== Aminobutyric acid ==

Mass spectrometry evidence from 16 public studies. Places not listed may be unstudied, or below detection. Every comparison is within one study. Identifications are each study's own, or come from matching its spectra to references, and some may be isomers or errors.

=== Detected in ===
* blood serum (Homo sapiens)  2 studies
* urine (Homo sapiens)  2 studies
* liver (Rattus norvegicus)  2 studies
* pancreas (Homo sapiens)  1 study
* lymphoblastoid cells (Homo sapiens)  1 study
* bone marrow (Mus musculus)  1 study
* cecal contents (Mus musculus with Citrobacter portucalensis)  1 study
* feces (Mus musculus with Anaerostipes sp.)  1 study
* feces (Mus musculus with Citrobacter portucalensis)  1 study
* urine (Mus musculus with Anaerostipes sp.)  1 study
* urine (Mus musculus with Citrobacter portucalensis)  1 study
* cerebrospinal fluid (Mus musculus)  1 study
* blood plasma (Mus musculus)  1 study
* blood plasma (Rattus norvegicus)  1 study
* hippocampus (Rattus norvegicus)  1 study
* kidney (Rattus norvegicus)  1 study
* lung (Rattus norvegicus)  1 study
* open ocean surface seawater (microbial community)  1 study
* sea ice (microbial community)  1 study

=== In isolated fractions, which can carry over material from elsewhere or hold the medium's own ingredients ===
* egg, polar extract (Apis mellifera)  1 study

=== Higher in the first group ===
* conventional microbiota vs germ-free [cecal contents of adult male Swiss Webster mice]: 64x (n=3)
* Anaerostipes sp. mono-colonization vs germ-free [cecal contents of adult male Swiss Webster mice]: 27x (n=8)
* Citrobacter portucalensis mono-colonization vs germ-free [cecal contents of adult male Swiss Webster mice]: 16x (n=8)
* conventional microbiota vs germ-free [feces of adult male Swiss Webster mice]: 58x (n=3)
* Anaerostipes sp. mono-colonization vs germ-free [feces of adult male Swiss Webster mice]: 6x (n=8)

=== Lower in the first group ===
* colorectal cancer vs healthy controls [human feces]: 2.8x (n=30)